LOC510369 – Hypoxanthine phosphoribosyltransferase in Bos taurus

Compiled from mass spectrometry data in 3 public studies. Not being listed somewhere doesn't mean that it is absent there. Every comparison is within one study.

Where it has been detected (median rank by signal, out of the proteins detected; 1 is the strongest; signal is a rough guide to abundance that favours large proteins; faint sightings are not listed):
• kidney	#1000 of 5200 (1 study)
• submandibular gland	#830 of 3100 (1 study)
• anterior pituitary	#1900 of 3800 (1 study)